# Rattus norvegicus Anxa4 (Annexin A4)

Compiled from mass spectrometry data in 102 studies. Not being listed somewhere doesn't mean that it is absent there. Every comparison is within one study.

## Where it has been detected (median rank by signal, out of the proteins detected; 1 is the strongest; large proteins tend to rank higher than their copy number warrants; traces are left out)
* NR8383 cells; #54 of 3700 (2 studies, 39 to 68)
* NR8383 macrophages; #41 of 1300 (1 study)
* biotube graft; #91 of 1600 (1 study)
* lung; #200 of 5100 (3 studies, 160 to 230)
* trigeminal ganglion; #260 of 4800 (1 study)
* tendon; #56 of 220 (1 study)
* C6 cells; #130 of 1100 (2 studies, 120 to 140)
* INS-1E cells; #330 of 6300 (2 studies, 320 to 340)
* colon; #190 of 1800 (1 study)
* bronchoalveolar lavage fluid; #99 of 470 (1 study)
* cochlea; #210 of 2000 (1 study)
* INS-1 cells; #340 of 5000 (1 study)
* INS-1 832/13 cells; #290 of 3200 (1 study)
* glomerulus; #400 of 6200 (1 study)
* cultured neuronal cells; #500 of 6300 (1 study)
* kidney tubules; #530 of 5900 (1 study)
* cardiac fibroblasts; #380 of 2800 (1 study)
* skin; #210 of 780 (1 study)
* R28 cells; #520 of 4200 (1 study)
* liver microtissues; #260 of 880 (1 study)
* cardiomyocytes; #540 of 3500 (4 studies, 510 to 810)
* periodontal ligament; #230 of 600 (1 study)
* submandibular gland; #640 of 4700 (1 study)
* right atrium; #720 of 5700 (1 study)
* astrocytes; #460 of 2200 (2 studies, 190 to 730)
* left ventricle; #720 of 5400 (1 study)
* left atrium; #760 of 5600 (1 study)
* right ventricle; #600 of 3200 (2 studies, 590 to 610)
* kidney; #680 of 4000 (6 studies, 510 to 950)
* urine; #480 of 1900 (1 study)
* intestinal fluid; #240 of 480 (1 study)
* bone marrow mesenchymal stromal cells; #970 of 7300 (1 study)
* primary hepatocytes; #570 of 2200 (1 study)
* spleen; #680 of 2600 (1 study)
* medial prefrontal cortex; #900 of 4500 (1 study)
* thymus; #840 of 3800 (1 study)
* PC12 cells; #810 of 3600 (3 studies, 230 to 1900)
* skeletal muscle; #800 of 2600 (2 studies, 680 to 930)
* spinal cord; #1200 of 5500 (4 studies, 670 to 1900)
* RCS cells; #940 of 3400 (1 study)
* cerebral cortex; #1000 of 3900 (1 study)
* heart; #750 of 2100 (11 studies, middle half 680 to 990)
* muscle; #630 of 1400 (1 study)
* heart left ventricle; #980 of 3300 (4 studies, 680 to 1100)
* plantaris muscle; #570 of 1100 (1 study)
* frontal cortex; #1300 of 5800 (2 studies, 1000 to 1600)
* Sertoli cells; #1200 of 4400 (1 study)
* liver; #1100 of 3300 (13 studies, middle half 850 to 1200)
* neurointermediate lobe of pituitary; #1600 of 7400 (2 studies, 1400 to 1800)
* ovary; #1000 of 2400 (1 study)
* cardiomyocyte-neuron co-culture; #1000 of 2500 (1 study)
* cerebellar white matter; #1500 of 4900 (1 study)
* nucleus accumbens; #1700 of 5900 (2 studies, 1200 to 2100)
* heart ventricle; #1100 of 2100 (1 study)
* brain; #1400 of 3100 (4 studies, 1000 to 2200)
* neocortex; #1400 of 3300 (1 study)
* lateral septum; #1600 of 3800 (1 study)
* hippocampus; #1800 of 4400 (7 studies, 920 to 2300)
* atrial cardiomyocytes; #1800 of 4400 (1 study)
* testis; #1600 of 3000 (4 studies, 1500 to 2500)
* visual cortex; #1300 of 1900 (1 study)
* spermatids; #2600 of 4200 (1 study)
* spermatocytes; #2700 of 4300 (1 study)
* cerebellum molecular layer; #2900 of 5100 (1 study)
* heart primordium; #4100 of 7200 (1 study)

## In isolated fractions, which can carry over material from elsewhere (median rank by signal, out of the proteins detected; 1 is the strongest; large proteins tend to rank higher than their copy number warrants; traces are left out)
* INS-1E cells, cytoplasm; #140 of 6800 (1 study)
* brain, synaptic vesicles; #270 of 3200 (1 study)
* PC12 cells, culture medium; #260 of 1200 (1 study)
* NR8383 cells, culture medium; #210 of 780 (1 study)
* frontal cortex, synaptosomes; #1000 of 6700 (1 study)
* right ventricle, mitochondria; #610 of 2500 (1 study)
* L6 myoblasts, membranes; #1400 of 6200 (1 study)
* liver, microsomes; #1400 of 5400 (1 study)

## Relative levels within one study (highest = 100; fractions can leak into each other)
* lung 100, kidney 33, skeletal muscle 18, spleen 16, down to testis 5
* lung 100, kidney 41, skeletal muscle 21, testis 6
* fractions of INS-1E cells: cytoplasm 100, whole 34, nucleus 1, membranes 1

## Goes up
* angiotumoroids of primary rat breast tumor cells co-cultured with adipose-derived microvascular fragments in low-attachment culture vs spheroids of primary rat breast tumor cells grown in low-attachment culture | angiotumoroid (tumor cells plus microvascular fragments) vs tumor cell spheroid | 1.6× (n=4)
* angiotumoroids of primary rat breast tumor cells co-cultured with adipose-derived microvascular fragments in low-attachment culture vs spheroids of rat adipose-derived microvascular fragments grown in low-attachment culture | angiotumoroid (tumor cells plus microvascular fragments) vs microvascular fragment spheroid | 1.5× (n=4)
* right cerebral cortex of adult rats | MCAO with 7 days reperfusion vs sham | 1.7× (n=4)
* heart tissue of rats | myocardial infarction vs sham operation, 15 days after operation | 2.1× (n=3)
* heart tissue of rats | 15 days vs day of myocardial infarction, untreated | 1.6× (n=3)
* hippocampus of 8.5-month-old male rats | NHE6 knockout vs wild type | 1.4× (n=7)
* membrane-enriched fraction of rat L6 myoblast cell line differentiated into myotubes | 3 days of differentiation vs undifferentiated myoblasts | 1.4× (n=3)
* membrane-enriched fraction of rat L6 myoblast cell line differentiated into myotubes | 7-day myotubes vs undifferentiated myoblasts | 1.8× (n=3)
* neonatal rat ventricular myocytes in culture | Tbx18 transduction vs GFP transduction | 1.9× (n=5)

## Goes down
* colonic epithelial cells isolated from male Wistar Munich rats | bile acid diet (1% w/w, 10 days) vs control diet | 1.3× (n=5)

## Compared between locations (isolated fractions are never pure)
* Rattus norvegicus brain | synaptic vesicle fraction vs synaptosome fraction | 3.7× higher (n=3)
* femoral bone tissue of rats | defect callus with scaffold vs contralateral bone, non-diabetic rats, 21 days | 1.7× higher (n=4)
* femoral bone tissue of rats | defect callus with scaffold vs contralateral bone, diabetic rats, 21 days | 1.7× higher (n=4)
* Rattus norvegicus INS-1E cells | cytoplasm vs total lysate | 2.3× higher (n=3)
* Rattus norvegicus INS-1E cells | membrane fraction vs total lysate | 37× lower (n=3)
* Rattus norvegicus INS-1E cells | nucleus vs total lysate | 30× lower (n=3)
* Rattus norvegicus | kidney vs lung | 2.8× lower (n=8, technical repeats)
* Rattus norvegicus | kidney vs liver | 1.9× higher (n=3)
* Rattus norvegicus | lung vs kidney | 2.3× higher (n=4)
* Rattus norvegicus | skeletal muscle vs liver, both fresh frozen | 3.3× higher (n=4)
* Rattus norvegicus | leg muscle vs kidney | 1.8× lower (n=4)
* Rattus norvegicus | testis vs kidney | 6.4× lower (n=4)